## Burkholderia cenocepacia BCAL1234, Heat shock protein

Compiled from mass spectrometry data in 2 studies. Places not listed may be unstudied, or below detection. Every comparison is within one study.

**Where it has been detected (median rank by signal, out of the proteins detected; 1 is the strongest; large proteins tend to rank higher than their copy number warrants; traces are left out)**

- cultured cells [#1200 of 2200 (2 studies, 780 to 1600)]

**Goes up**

- Burkholderia cenocepacia K56-2 whole cells grown in LB; OGC deletion vs wild type: 1.7× (n=5)
- Burkholderia cenocepacia K56-2 whole cells grown in LB; pglL and OGC double deletion vs wild type: 1.6× (n=5)